## swo1 (Heat shock protein 90 homolog), Schizosaccharomyces pombe

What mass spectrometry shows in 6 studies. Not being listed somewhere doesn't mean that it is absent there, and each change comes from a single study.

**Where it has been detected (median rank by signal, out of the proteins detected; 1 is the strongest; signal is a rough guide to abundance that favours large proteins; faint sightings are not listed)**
cultured cells [rank 11 of 1800 (4 studies, 4 to 15)]

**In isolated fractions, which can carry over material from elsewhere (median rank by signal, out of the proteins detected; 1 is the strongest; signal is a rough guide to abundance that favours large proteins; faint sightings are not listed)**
cultured cells, culture medium [rank 30 of 2800 (1 study)]

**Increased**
phosphate starvation for 12 h vs phosphate-replete medium — culture medium of Schizosaccharomyces pombe cells grown in defined synthetic medium for 12 h — 2.4× (n=3)

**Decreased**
phosphate-free medium for 12 h vs before starvation — Schizosaccharomyces pombe whole-cell lysates — 1.3×
phosphate-free medium for 24 h vs before starvation — Schizosaccharomyces pombe whole-cell lysates — 1.5×